**G1SF18 (Carboxylic ester hydrolase) in Oryctolagus cuniculus**

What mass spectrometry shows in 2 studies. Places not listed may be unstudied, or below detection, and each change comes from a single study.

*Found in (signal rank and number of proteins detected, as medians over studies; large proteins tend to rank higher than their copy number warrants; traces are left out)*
liver  #70 of 1100 (1 study)
liver (Oryctolagus cuniculus with Rabbit haemorrhagic disease virus)  #97 of 1200 (1 study)

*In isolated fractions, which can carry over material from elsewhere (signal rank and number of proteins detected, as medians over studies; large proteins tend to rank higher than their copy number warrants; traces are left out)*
blood serum, depleted of abundant proteins (Oryctolagus cuniculus with Schistosoma japonicum)  #51 of 280 (1 study)
blood serum, depleted of abundant proteins  #60 of 310 (1 study)

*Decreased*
6 weeks after Schistosoma japonicum infection vs before infection — serum of New Zealand rabbits depleted of albumin and IgG — 5.1× (n=3, technical repeats)